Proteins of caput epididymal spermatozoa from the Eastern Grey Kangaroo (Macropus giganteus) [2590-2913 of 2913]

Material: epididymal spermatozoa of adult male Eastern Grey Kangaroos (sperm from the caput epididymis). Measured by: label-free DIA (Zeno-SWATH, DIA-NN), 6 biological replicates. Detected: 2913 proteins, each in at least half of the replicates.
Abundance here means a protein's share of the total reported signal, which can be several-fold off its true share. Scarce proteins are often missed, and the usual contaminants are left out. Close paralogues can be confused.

Rank,Gene,Name,Organism,Share (ppm),Seen in
2590,B3GAT3,Galactosylgalactosylxylosylprotein 3-beta-glucuronosyltransferase,Vombatus ursinus,25,6/6
2591,SMPD4,Sphingomyelin phosphodiesterase 4,Vombatus ursinus,25,5/6
2592,EDEM2,"alpha-1,2-Mannosidase",Vombatus ursinus,25,4/6
2593,ESYT1,Extended synaptotagmin-1,Phascolarctos cinereus,25,6/6
2594,PYCR1,Pyrroline-5-carboxylate reductase,Phascolarctos cinereus,25,6/6
2595,SEPTIN2,Septin,Vombatus ursinus,25,4/6
2596,EFHD2,EF-hand domain family member D2,Vombatus ursinus,25,5/6
2597,SIAE,Sialic acid acetylesterase,Vombatus ursinus,25,5/6
2598,CRK,Adapter molecule crk,Phascolarctos cinereus,25,6/6
2599,CCIN,Calicin,Vombatus ursinus,24,5/6
2600,LASP1,LIM and SH3 domain protein 1,Vombatus ursinus,24,5/6
2601,SLC25A17,Peroxisomal membrane protein PMP34,Vombatus ursinus,24,6/6
2602,PIGK,GPI-anchor transamidase,Vombatus ursinus,24,6/6
2603,RALB,small monomeric GTPase,Vombatus ursinus,24,6/6
2604,SEH1L,Nucleoporin SEH1,Phascolarctos cinereus,24,4/6
2605,WBP2,WW domain-binding protein 2,Phascolarctos cinereus,24,6/6
2606,SARS2,"Serine--tRNA ligase, mitochondrial",Phascolarctos cinereus,24,6/6
2607,TJP2,Tight junction protein 2,Vombatus ursinus,24,6/6
2608,LOC110199367,General transcription factor IIH subunit 4,Phascolarctos cinereus,24,6/6
2609,RAB9A,small monomeric GTPase,Vombatus ursinus,24,4/6
2610,ABAT,"4-aminobutyrate aminotransferase, mitochondrial",Vombatus ursinus,24,4/6
2611,ACTL7A,Actin-like protein 7A,Phascolarctos cinereus,24,5/6
2612,SRM,Spermidine synthase,Vombatus ursinus,24,6/6
2613,SCYL2,SCY1-like protein 2,Vombatus ursinus,24,5/6
2614,AACS,Acetoacetyl-CoA synthetase,Phascolarctos cinereus,24,5/6
2615,EXOC5,Exocyst complex component 5,Vombatus ursinus,24,6/6
2616,DOCK8,Dedicator of cytokinesis 8,Vombatus ursinus,24,5/6
2617,ADI1,Acireductone dioxygenase,Vombatus ursinus,24,5/6
2618,WDR64,WD repeat-containing protein 64 isoform X2,Phascolarctos cinereus,24,4/6
2619,DCAF7,DDB1- and CUL4-associated factor 7,Vombatus ursinus,24,5/6
2620,MGAT1,"Alpha-1,3-mannosyl-glycoprotein 2-beta-N-acetylglucosaminyltransferase",Phascolarctos cinereus,24,6/6
2621,DCPS,m7GpppX diphosphatase,Vombatus ursinus,24,6/6
2622,NUP43,Nucleoporin 43,Vombatus ursinus,24,4/6
2623,NCKAP1,Nck-associated protein 1,Vombatus ursinus,24,5/6
2624,CSNK1G1,non-specific serine/threonine protein kinase,Phascolarctos cinereus,24,5/6
2625,STUB1,E3 ubiquitin-protein ligase CHIP,Vombatus ursinus,24,4/6
2626,AP1M1,AP-1 complex subunit mu-1,Vombatus ursinus,24,4/6
2627,ACTRT3,Actin related protein T3,Vombatus ursinus,23,4/6
2628,KIF1BP,KIF-binding protein,Phascolarctos cinereus,23,5/6
2629,ARHGDIB,Rho GDP dissociation inhibitor beta,Vombatus ursinus,23,5/6
2630,STIM1,Stromal interaction molecule 1 isoform X3,Phascolarctos cinereus,23,4/6
2631,AMBP,Protein AMBP,Vombatus ursinus,23,5/6
2632,PTPN23,Tyrosine-protein phosphatase non-receptor type 23,Phascolarctos cinereus,23,5/6
2633,STAT1,Signal transducer and activator of transcription,Phascolarctos cinereus,23,6/6
2634,PYCR2,Pyrroline-5-carboxylate reductase,Phascolarctos cinereus,23,6/6
2635,FXR2,FMR1 autosomal homolog 2,Vombatus ursinus,23,4/6
2636,IDUA,Alpha-L-iduronidase,Vombatus ursinus,23,4/6
2637,MYBBP1A,Myb-binding protein 1A,Phascolarctos cinereus,23,4/6
2638,CFAP90,Cilia and flagella associated protein 90,Vombatus ursinus,23,5/6
2639,CBY2,Protein chibby homolog 2,Vombatus ursinus,23,4/6
2640,TPM2,Tropomyosin beta chain isoform X1,Phascolarctos cinereus,23,3/6
2641,LOC110193471,Radial spoke head 10 homolog B2-like isoform X1,Phascolarctos cinereus,23,3/6
2642,RPIA,Ribose-5-phosphate isomerase,Vombatus ursinus,23,6/6
2643,SF3A1,Splicing factor 3A subunit 1,Vombatus ursinus,23,5/6
2644,EIF2B1,Translation initiation factor eIF2B subunit alpha,Vombatus ursinus,23,6/6
2645,MRRF,"Ribosome-recycling factor, mitochondrial",Phascolarctos cinereus,23,5/6
2646,HPCAL1,Hippocalcin-like protein 1,Vombatus ursinus,23,5/6
2647,BROX,BRO1 domain-containing protein BROX,Phascolarctos cinereus,23,4/6
2648,ARFRP1,ADP-ribosylation factor-related protein 1,Vombatus ursinus,22,5/6
2649,ZDHHC15,Palmitoyltransferase,Vombatus ursinus,22,5/6
2650,EMILIN1,EMILIN-1,Vombatus ursinus,22,3/6
2651,STK39,non-specific serine/threonine protein kinase,Vombatus ursinus,22,4/6
2652,GMPR2,GMP reductase,Vombatus ursinus,22,6/6
2653,STX3,Syntaxin-3,Phascolarctos cinereus,22,4/6
2654,MRPL17,Large ribosomal subunit protein bL17m,Vombatus ursinus,22,6/6
2655,LOC110206587,Ribonuclease pancreatic-like,Phascolarctos cinereus,22,4/6
2656,TMEM65,Transmembrane protein 65 isoform X1,Phascolarctos cinereus,22,5/6
2657,DUT,Deoxyuridine 5'-triphosphate nucleotidohydrolase,Phascolarctos cinereus,22,4/6
2658,COL12A1,Collagen alpha-1(XII) chain,Vombatus ursinus,22,4/6
2659,LRP1,Prolow-density lipoprotein receptor-related protein 1,Phascolarctos cinereus,22,3/6
2660,ABR,Active breakpoint cluster region-related protein,Vombatus ursinus,22,6/6
2661,STXBP3,Syntaxin-binding protein 3,Phascolarctos cinereus,22,6/6
2662,ZMYND12,Zinc finger MYND domain-containing protein 12 isoform X2,Phascolarctos cinereus,22,6/6
2663,AP3B1,AP-3 complex subunit beta,Vombatus ursinus,22,5/6
2664,RPL38,Large ribosomal subunit protein eL38,Phascolarctos cinereus,22,6/6
2665,LAMTOR1,Ragulator complex protein LAMTOR1,Phascolarctos cinereus,22,6/6
2666,KIAA1324,UPF0577 protein KIAA1324 homolog isoform X2,Phascolarctos cinereus,22,6/6
2667,NHLRC3,NHL repeat-containing protein 3,Vombatus ursinus,22,5/6
2668,SLC9A3,Sodium/hydrogen exchanger,Vombatus ursinus,22,3/6
2669,GOT1L1,aspartate transaminase,Vombatus ursinus,22,3/6
2670,TRAPPC4,Trafficking protein particle complex subunit 4,Vombatus ursinus,22,6/6
2671,EPS15,LOW QUALITY PROTEIN: epidermal growth factor receptor substrate 15,Phascolarctos cinereus,22,5/6
2672,RELA,Transcription factor p65 isoform X1,Phascolarctos cinereus,22,5/6
2673,SAXO4,Stabilizer of axonemal microtubules 4,Vombatus ursinus,22,4/6
2674,SUN2,SUN domain-containing protein 2,Phascolarctos cinereus,22,5/6
2675,RAE1,Rae1 protein homolog,Vombatus ursinus,21,4/6
2676,RUFY3,Protein RUFY3 isoform X1,Phascolarctos cinereus,21,4/6
2677,AHCYL2,Adenosylhomocysteinase like 2,Vombatus ursinus,21,4/6
2678,SIDT1,SID1 transmembrane family member 1 isoform X1,Phascolarctos cinereus,21,5/6
2679,A0A4X2JVV3,PKD/Chitinase domain-containing protein,Vombatus ursinus,21,3/6
2680,A0A4X2L5V6,"Fructose-1,6-bisphosphatase 1",Vombatus ursinus,21,4/6
2681,LOC110197386,Adenylate kinase isoenzyme 1-like isoform X1,Phascolarctos cinereus,21,4/6
2682,PPM1G,Protein phosphatase 1G,Vombatus ursinus,21,5/6
2683,DNAH6,Dynein axonemal heavy chain 6,Vombatus ursinus,21,6/6
2684,C9,Complement component C9,Phascolarctos cinereus,21,4/6
2685,TARDBP,TAR DNA-binding protein 43,Vombatus ursinus,21,6/6
2686,HUWE1,LOW QUALITY PROTEIN: E3 ubiquitin-protein ligase HUWE1,Phascolarctos cinereus,21,6/6
2687,VSTM2L,V-set and transmembrane domain-containing protein 2-like protein,Vombatus ursinus,21,5/6
2688,AP3M1,AP-3 complex subunit mu-1,Vombatus ursinus,21,4/6
2689,THG1L,tRNA(His) guanylyltransferase,Vombatus ursinus,21,6/6
2690,GOLGA5,Golgin subfamily A member 5,Phascolarctos cinereus,21,3/6
2691,LOC114025945,"Alpha-1,3/1,6-mannosyltransferase ALG2",Vombatus ursinus,21,4/6
2692,ATAT1,Alpha-tubulin N-acetyltransferase 1,Vombatus ursinus,21,6/6
2693,OSTF1,Osteoclast-stimulating factor 1,Vombatus ursinus,21,6/6
2694,MAP1S,Microtubule associated protein 1S,Vombatus ursinus,21,5/6
2695,POLR2B,DNA-directed RNA polymerase subunit beta,Vombatus ursinus,21,6/6
2696,SF3A3,Splicing factor 3a subunit 3,Vombatus ursinus,20,5/6
2697,TCTE1,LOW QUALITY PROTEIN: T-complex-associated testis-expressed protein 1,Phascolarctos cinereus,20,4/6
2698,LGALSL,Galectin,Vombatus ursinus,20,6/6
2699,DPYSL5,Dihydropyrimidinase-related protein 5,Phascolarctos cinereus,20,6/6
2700,CCAR1,Cell division cycle and apoptosis regulator protein 1,Phascolarctos cinereus,20,5/6
2701,ACSF3,"Malonate--CoA ligase ACSF3, mitochondrial",Phascolarctos cinereus,20,3/6
2702,DRC7,Dynein regulatory complex subunit 7 isoform X1,Phascolarctos cinereus,20,4/6
2703,SLC25A40,Mitochondrial glutathione transporter SLC25A40,Phascolarctos cinereus,20,6/6
2704,MRPL22,Large ribosomal subunit protein uL22m,Vombatus ursinus,20,6/6
2705,SORL1,Sortilin-related receptor,Phascolarctos cinereus,20,5/6
2706,TEFM,"Transcription elongation factor, mitochondrial",Phascolarctos cinereus,20,3/6
2707,NPC2,NPC intracellular cholesterol transporter 2,Vombatus ursinus,20,5/6
2708,EIF2B2,Translation initiation factor eIF2B subunit beta,Vombatus ursinus,20,6/6
2709,DNAH2,Dynein axonemal heavy chain 2,Phascolarctos cinereus,20,4/6
2710,TSSC1,EARP and GARP complex-interacting protein 1,Phascolarctos cinereus,20,4/6
2711,LOC110207565,Disintegrin and metalloproteinase domain-containing protein 18-like isoform X1,Phascolarctos cinereus,19,6/6
2712,ST6GALNAC2,"alpha-N-acetylgalactosaminide alpha-2,6-sialyltransferase",Vombatus ursinus,19,6/6
2713,RMDN3,Regulator of microtubule dynamics protein 3,Phascolarctos cinereus,19,4/6
2714,RAD21,RAD21 cohesin complex component,Vombatus ursinus,19,4/6
2715,HYDIN,LOW QUALITY PROTEIN: hydrocephalus-inducing protein homolog,Phascolarctos cinereus,19,4/6
2716,FXR1,RNA-binding protein FXR1,Vombatus ursinus,19,5/6
2717,IPO7,Importin 7,Vombatus ursinus,19,5/6
2718,MRPL15,Large ribosomal subunit protein uL15m,Phascolarctos cinereus,19,4/6
2719,CFAP47,LOW QUALITY PROTEIN: cilia- and flagella-associated protein 47,Phascolarctos cinereus,19,5/6
2720,MCUR1,Mitochondrial calcium uniporter regulator 1,Phascolarctos cinereus,19,4/6
2721,GCLM,Glutamate--cysteine ligase regulatory subunit,Vombatus ursinus,19,3/6
2722,PACC1,Proton-activated chloride channel,Vombatus ursinus,19,4/6
2723,AARS2,Alanine--tRNA ligase,Vombatus ursinus,19,5/6
2724,A0A4X2LMT0,DPY30 domain containing 1,Vombatus ursinus,19,3/6
2725,UBTF,Nucleolar transcription factor 1,Vombatus ursinus,18,5/6
2726,KLHL13,Kelch-like protein 13 isoform X1,Phascolarctos cinereus,18,3/6
2727,DRC3,Dynein regulatory complex subunit 3,Vombatus ursinus,18,3/6
2728,BAG3,LOW QUALITY PROTEIN: BAG family molecular chaperone regulator 3,Phascolarctos cinereus,18,4/6
2729,LOC114049373,Nidogen-1,Vombatus ursinus,18,3/6
2730,PFKFB4,"6-phosphofructo-2-kinase/fructose-2, 6-bisphosphatase 4 isoform X2",Phascolarctos cinereus,18,4/6
2731,SMYD5,SMYD family member 5,Vombatus ursinus,18,6/6
2732,TNS1,Tensin-1,Phascolarctos cinereus,18,4/6
2733,ISCA2,"Iron-sulfur cluster assembly 2 homolog, mitochondrial",Phascolarctos cinereus,18,4/6
2734,LOC114040584,"Transcription elongation factor, mitochondrial",Vombatus ursinus,18,4/6
2735,LOC114042980,Exopolyphosphatase PRUNE1,Vombatus ursinus,18,5/6
2736,TSNAXIP1,Translin-associated factor X-interacting protein 1 isoform X1,Phascolarctos cinereus,18,3/6
2737,PAPSS1,Bifunctional 3'-phosphoadenosine 5'-phosphosulfate synthase 1,Vombatus ursinus,18,3/6
2738,ABCC11,ATP binding cassette subfamily C member 11,Vombatus ursinus,18,3/6
2739,NIF3L1,NIF3-like protein 1,Phascolarctos cinereus,18,4/6
2740,RCC1,Regulator of chromosome condensation,Vombatus ursinus,18,4/6
2741,FDPS,Farnesyl pyrophosphate synthase,Phascolarctos cinereus,18,6/6
2742,UBTD1,Ubiquitin domain-containing protein 1,Phascolarctos cinereus,17,4/6
2743,UMPS,Uridine 5'-monophosphate synthase,Phascolarctos cinereus,17,6/6
2744,TOM1,Target of myb1 membrane trafficking protein,Vombatus ursinus,17,4/6
2745,CPD,Carboxypeptidase D,Vombatus ursinus,17,5/6
2746,CARMIL1,F-actin-uncapping protein LRRC16A isoform X1,Phascolarctos cinereus,17,4/6
2747,RABGGTB,Geranylgeranyl transferase type-2 subunit beta,Phascolarctos cinereus,17,6/6
2748,LOC110214099,Leucine-rich repeat-containing protein 14-like isoform X1,Phascolarctos cinereus,17,6/6
2749,LRRC8A,Volume-regulated anion channel subunit LRRC8A,Vombatus ursinus,17,4/6
2750,CHD4,Chromodomain-helicase-DNA-binding protein 4,Vombatus ursinus,17,4/6
2751,FAF2,FAS-associated factor 2,Vombatus ursinus,17,5/6
2752,CAPN6,Calpain-6,Phascolarctos cinereus,17,4/6
2753,SMARCC2,SWI/SNF related BAF chromatin remodeling complex subunit C2,Vombatus ursinus,17,4/6
2754,RABL3,Rab-like protein 3,Vombatus ursinus,16,4/6
2755,GNB4,G protein subunit beta 4,Vombatus ursinus,16,4/6
2756,LSM4,U6 snRNA-associated Sm-like protein LSm4,Phascolarctos cinereus,16,4/6
2757,LOC114032017,Ubiquitin-like modifier-activating enzyme 1,Vombatus ursinus,16,5/6
2758,TGFBI,Transforming growth factor-beta-induced protein ig-h3,Phascolarctos cinereus,16,3/6
2759,LTN1,E3 ubiquitin-protein ligase listerin,Phascolarctos cinereus,16,4/6
2760,LOC110196568,Integrator complex subunit 6-like,Phascolarctos cinereus,16,5/6
2761,MRPL24,Large ribosomal subunit protein uL24m,Vombatus ursinus,16,5/6
2762,LOC114029823,Peptidase S1 domain-containing protein,Vombatus ursinus,16,4/6
2763,DHX29,ATP-dependent RNA helicase DHX29,Phascolarctos cinereus,16,6/6
2764,SMARCA2,SWI/SNF related BAF chromatin remodeling complex subunit ATPase 2,Vombatus ursinus,16,4/6
2765,SEC24A,"SEC24 homolog A, COPII coat complex component",Vombatus ursinus,16,5/6
2766,COL15A1,Collagen alpha-1(XV) chain,Phascolarctos cinereus,16,3/6
2767,PPP1R21,Protein phosphatase 1 regulatory subunit 21,Vombatus ursinus,16,4/6
2768,GPCPD1,Glycerophosphocholine phosphodiesterase GPCPD1,Phascolarctos cinereus,16,4/6
2769,SPEF2,Calponin-homology (CH) domain-containing protein,Vombatus ursinus,16,4/6
2770,FAM91A1,Family with sequence similarity 91 member A1,Vombatus ursinus,16,6/6
2771,GCLC,Glutamate--cysteine ligase,Vombatus ursinus,16,5/6
2772,GOLGB1,Golgin subfamily B member 1 isoform X1,Phascolarctos cinereus,16,3/6
2773,CFAP69,Cilia- and flagella-associated protein 69 isoform X1,Phascolarctos cinereus,16,4/6
2774,MIA3,Transport and Golgi organization protein 1 homolog,Phascolarctos cinereus,16,3/6
2775,DDX23,Probable ATP-dependent RNA helicase DDX23,Vombatus ursinus,15,3/6
2776,CLEC3B,C-type lectin domain family 3 member B,Vombatus ursinus,15,3/6
2777,DNAJC5B,DnaJ homolog subfamily C member 5B,Phascolarctos cinereus,15,3/6
2778,LOC110209746,Vesicle-associated membrane protein 7,Phascolarctos cinereus,15,3/6
2779,LZIC,Protein LZIC,Vombatus ursinus,15,5/6
2780,EMB,Ig-like domain-containing protein,Vombatus ursinus,15,5/6
2781,DPP4,Dipeptidyl peptidase 4,Phascolarctos cinereus,15,4/6
2782,ALPL,Alkaline phosphatase,Vombatus ursinus,15,4/6
2783,COQ8A,"Atypical kinase COQ8A, mitochondrial",Phascolarctos cinereus,15,3/6
2784,MAPK14,Mitogen-activated protein kinase 14,Vombatus ursinus,15,6/6
2785,CIAPIN1,Anamorsin,Phascolarctos cinereus,15,4/6
2786,CYSTM1,Cysteine-rich and transmembrane domain-containing protein 1,Vombatus ursinus,15,3/6
2787,FAM129A,Protein Niban,Phascolarctos cinereus,15,4/6
2788,LOC110215833,EF-hand calcium-binding domain-containing protein 11,Phascolarctos cinereus,15,3/6
2789,BIN2,Bridging integrator 2,Phascolarctos cinereus,15,4/6
2790,MYO1B,Unconventional myosin-Ib,Vombatus ursinus,15,3/6
2791,FMNL2,LOW QUALITY PROTEIN: formin-like protein 2,Phascolarctos cinereus,15,4/6
2792,IQUB,IQ and ubiquitin-like domain-containing protein isoform X1,Phascolarctos cinereus,15,4/6
2793,UBA2,SUMO-activating enzyme subunit 2,Phascolarctos cinereus,15,4/6
2794,SAP18,Histone deacetylase complex subunit SAP18,Vombatus ursinus,15,3/6
2795,POLR2C,DNA-directed RNA polymerase II subunit RPB3,Vombatus ursinus,15,4/6
2796,LIG3,DNA ligase,Phascolarctos cinereus,15,6/6
2797,CFAP263,Cilia- and flagella-associated protein 263,Vombatus ursinus,14,4/6
2798,ENPP5,Ectonucleotide pyrophosphatase/phosphodiesterase family member 5,Phascolarctos cinereus,14,3/6
2799,TJP1,Zona occludens protein 1,Vombatus ursinus,14,3/6
2800,LOC114031917,Transcription elongation factor,Vombatus ursinus,14,6/6
2801,CNOT1,CCR4-NOT transcription complex subunit 1,Vombatus ursinus,14,6/6
2802,VAC14,Protein VAC14 homolog,Vombatus ursinus,14,4/6
2803,ANKRD45,Ankyrin repeat domain 45,Vombatus ursinus,14,3/6
2804,SYNJ1,Synaptojanin-1,Vombatus ursinus,14,3/6
2805,SPTLC2,serine C-palmitoyltransferase,Vombatus ursinus,14,4/6
2806,STYXL1,Serine/threonine/tyrosine interacting like 1,Vombatus ursinus,14,3/6
2807,NT5DC1,5'-nucleotidase domain-containing protein 1,Phascolarctos cinereus,14,4/6
2808,A0A4X2JXI9,Diacylglycerol kinase,Vombatus ursinus,14,4/6
2809,EIF2B5,Translation initiation factor eIF2B subunit epsilon,Vombatus ursinus,14,4/6
2810,GNL3,Guanine nucleotide-binding protein-like 3,Vombatus ursinus,14,4/6
2811,GOLGA2,Golgin subfamily A member 2,Phascolarctos cinereus,14,4/6
2812,ELP3,Elongator complex protein 3,Phascolarctos cinereus,13,4/6
2813,GRAMD1B,GRAM domain containing 1B,Vombatus ursinus,13,4/6
2814,FAM114A1,Family with sequence similarity 114 member A1,Vombatus ursinus,13,4/6
2815,CPSF3,Cleavage and polyadenylation specificity factor subunit 3,Phascolarctos cinereus,13,4/6
2816,RINT1,RAD50-interacting protein 1,Vombatus ursinus,13,3/6
2817,C2orf69,Chromosome 2 open reading frame 69,Vombatus ursinus,13,3/6
2818,S100A14,Protein S100-A14,Phascolarctos cinereus,13,3/6
2819,CCDC96,Coiled-coil domain-containing protein 96,Phascolarctos cinereus,13,3/6
2820,COG8,Conserved oligomeric Golgi complex subunit 8,Phascolarctos cinereus,13,4/6
2821,PNPLA7,lysophospholipase,Vombatus ursinus,13,4/6
2822,LOC114053621,Alpha-tubulin N-acetyltransferase 1,Vombatus ursinus,13,4/6
2823,LOC110209473,Cilia- and flagella-associated protein 43,Phascolarctos cinereus,13,3/6
2824,IMPAD1,"Golgi-resident adenosine 3',5'-bisphosphate 3'-phosphatase",Phascolarctos cinereus,13,5/6
2825,HTT,Huntingtin,Vombatus ursinus,13,4/6
2826,COL18A1,Collagen alpha-1(XVIII) chain isoform X1,Phascolarctos cinereus,13,3/6
2827,EPS15L1,Epidermal growth factor receptor substrate 15-like 1,Vombatus ursinus,13,4/6
2828,RAB3GAP1,Rab3 GTPase-activating protein catalytic subunit,Vombatus ursinus,12,4/6
2829,HNRNPH3,Heterogeneous nuclear ribonucleoprotein H3 isoform X2,Phascolarctos cinereus,12,3/6
2830,TSNAXIP1,Translin associated factor X interacting protein 1,Vombatus ursinus,12,3/6
2831,VPS13A,Vacuolar protein sorting-associated protein 13A isoform X1,Phascolarctos cinereus,12,3/6
2832,TRIM2,Tripartite motif-containing protein 2,Vombatus ursinus,12,3/6
2833,GOLGA3,LOW QUALITY PROTEIN: golgin subfamily A member 3,Phascolarctos cinereus,12,3/6
2834,PTP4A2,Protein tyrosine phosphatase 4A2,Vombatus ursinus,12,3/6
2835,HAO2,(S)-2-hydroxy-acid oxidase,Phascolarctos cinereus,12,3/6
2836,CCDC39,Coiled-coil domain-containing protein 39,Phascolarctos cinereus,12,4/6
2837,SRSF5,Serine/arginine-rich splicing factor 5,Phascolarctos cinereus,12,5/6
2838,SNRNP40,U5 small nuclear ribonucleoprotein 40 kDa protein,Vombatus ursinus,12,4/6
2839,PI4K2A,Phosphatidylinositol 4-kinase type 2,Vombatus ursinus,12,4/6
2840,YARS,Tyrosine--tRNA ligase,Phascolarctos cinereus,12,6/6
2841,GID8,GID complex subunit 8 homolog,Vombatus ursinus,11,4/6
2842,CCDC180,Coiled-coil domain-containing protein 180 isoform X1,Phascolarctos cinereus,11,4/6
2843,SGPL1,Sphingosine-1-phosphate lyase 1,Vombatus ursinus,11,3/6
2844,CUBN,Cubilin,Vombatus ursinus,11,3/6
2845,FRZB,Secreted frizzled-related protein 3,Vombatus ursinus,11,3/6
2846,JMJD8,Jumonji domain containing 8,Vombatus ursinus,11,3/6
2847,TMTC3,Protein O-mannosyl-transferase TMTC3,Phascolarctos cinereus,11,4/6
2848,EIF4G2,Eukaryotic translation initiation factor 4 gamma 2,Vombatus ursinus,11,5/6
2849,ANK1,Ankyrin-1,Vombatus ursinus,11,3/6
2850,LOC114030078,Acyl-CoA thioesterase 6,Vombatus ursinus,10,3/6
2851,TUBB3,Tubulin beta chain,Vombatus ursinus,10,3/6
2852,FLNC,Filamin C,Vombatus ursinus,10,3/6
2853,CUNH1orf100,Uncharacterized protein C1orf100 homolog,Phascolarctos cinereus,10,4/6
2854,DRG1,Developmentally-regulated GTP-binding protein 1,Vombatus ursinus,10,6/6
2855,SLC25A41,Solute carrier family 25 member 41,Vombatus ursinus,10,3/6
2856,COQ7,,Vombatus ursinus,10,4/6
2857,TMEM106B,Transmembrane protein 106B,Phascolarctos cinereus,10,4/6
2858,PTDSS1,Phosphatidylserine synthase,Vombatus ursinus,10,4/6
2859,LOC114049733,Poly [ADP-ribose] polymerase,Vombatus ursinus,9.9,3/6
2860,COL4A1,Collagen alpha-1(IV) chain,Phascolarctos cinereus,9.9,4/6
2861,DDRGK1,DDRGK domain-containing protein 1,Vombatus ursinus,9.8,4/6
2862,SLMAP,Sarcolemmal membrane-associated protein,Vombatus ursinus,9.7,3/6
2863,IMPDH2,Inosine-5'-monophosphate dehydrogenase,Phascolarctos cinereus,9.7,4/6
2864,DHX30,ATP-dependent RNA helicase DHX30,Vombatus ursinus,9.6,4/6
2865,LAMC1,Laminin subunit gamma-1,Phascolarctos cinereus,9.4,3/6
2866,TATDN1,Deoxyribonuclease TATDN1,Phascolarctos cinereus,9.4,6/6
2867,TTC1,Tetratricopeptide repeat protein 1,Vombatus ursinus,9.3,3/6
2868,DIP2B,Disco interacting B,Vombatus ursinus,9.3,3/6
2869,GFOD2,Glucose-fructose oxidoreductase domain-containing protein 2,Vombatus ursinus,9.3,3/6
2870,IQCD,Dynein regulatory complex protein 10,Vombatus ursinus,9.2,3/6
2871,PRNP,Major prion protein,Phascolarctos cinereus,9.2,3/6
2872,ATP6V1B1,Vacuolar proton pump subunit B,Vombatus ursinus,9.2,3/6
2873,SNX27,Sorting nexin-27,Phascolarctos cinereus,9.1,3/6
2874,FER,Tyrosine-protein kinase,Phascolarctos cinereus,9,3/6
2875,SRRM1,Serine/arginine repetitive matrix protein 1,Vombatus ursinus,9,3/6
2876,LXN,Latexin,Phascolarctos cinereus,9,3/6
2877,CFAP44,Cilia- and flagella-associated protein 44,Phascolarctos cinereus,9,3/6
2878,KDSR,3-ketodihydrosphingosine reductase,Vombatus ursinus,9,3/6
2879,POLR2H,"DNA-directed RNA polymerases I, II, and III subunit RPABC3",Vombatus ursinus,8.9,3/6
2880,RALGAPA1,Ral GTPase-activating protein subunit alpha-1 isoform X8,Phascolarctos cinereus,8.9,5/6
2881,CFAP54,Cilia- and flagella-associated protein 54,Phascolarctos cinereus,8.9,3/6
2882,ASS1,Argininosuccinate synthase,Vombatus ursinus,8.8,3/6
2883,PIK3R4,Phosphoinositide 3-kinase regulatory subunit 4,Phascolarctos cinereus,8.6,3/6
2884,COG2,Conserved oligomeric Golgi complex subunit 2,Phascolarctos cinereus,8.5,5/6
2885,PIK3C3,Phosphatidylinositol 3-kinase catalytic subunit type 3,Vombatus ursinus,8.4,5/6
2886,LOC114029806,IF rod domain-containing protein,Vombatus ursinus,8.4,3/6
2887,LPIN3,phosphatidate phosphatase,Vombatus ursinus,8.3,3/6
2888,MORN5,MORN repeat-containing protein 5,Phascolarctos cinereus,8.2,3/6
2889,DGKA,Diacylglycerol kinase,Phascolarctos cinereus,8.2,3/6
2890,CHMP2B,Charged multivesicular body protein 2B,Vombatus ursinus,8,3/6
2891,DGKE,Diacylglycerol kinase,Phascolarctos cinereus,8,3/6
2892,LOC110209827,Sulfotransferase,Phascolarctos cinereus,7.8,3/6
2893,CATSPER2,Cation channel sperm-associated protein 2,Phascolarctos cinereus,7.8,4/6
2894,CNNM3,Metal transporter,Phascolarctos cinereus,7.7,4/6
2895,TOMM34,Mitochondrial import receptor subunit TOM34,Vombatus ursinus,7.7,3/6
2896,FAAH2,fatty acid amide hydrolase,Vombatus ursinus,7.3,3/6
2897,KIAA1257,Uncharacterized protein KIAA1257 homolog isoform X1,Phascolarctos cinereus,6.7,3/6
2898,DRC1,Dynein regulatory complex protein 1,Vombatus ursinus,6.7,3/6
2899,CFAP100,Cilia- and flagella-associated protein 100,Phascolarctos cinereus,6.5,4/6
2900,SF3B6,Splicing factor 3B subunit 6,Phascolarctos cinereus,6.5,3/6
2901,TIMP2,Metalloproteinase inhibitor 2,Vombatus ursinus,6.4,3/6
2902,PIGS,LOW QUALITY PROTEIN: GPI transamidase component PIG-S,Phascolarctos cinereus,6.4,3/6
2903,CDH13,Cadherin-13,Phascolarctos cinereus,6.2,3/6
2904,BRAT1,BRCA1 associated ATM activator 1,Vombatus ursinus,6,4/6
2905,SYNE2,Nesprin-2,Phascolarctos cinereus,5.7,3/6
2906,LOC114046352,GRIP domain-containing protein,Vombatus ursinus,5.5,3/6
2907,GALNS,N-acetylgalactosamine-6-sulfatase,Phascolarctos cinereus,5.3,3/6
2908,SDHD,Succinate dehydrogenase [ubiquinone] cytochrome b small subunit,Vombatus ursinus,5.1,3/6
2909,FAM114A2,Family with sequence similarity 114 member A2,Vombatus ursinus,5.1,3/6
2910,ATG7,Ubiquitin-like modifier-activating enzyme ATG7,Vombatus ursinus,4.2,4/6
2911,LEMD3,Inner nuclear membrane protein Man1,Phascolarctos cinereus,3.9,3/6
2912,UBAP2L,Ubiquitin-associated protein 2-like isoform X10,Phascolarctos cinereus,3.7,3/6
2913,CTNNBL1,Beta-catenin-like protein 1,Vombatus ursinus,1.8,3/6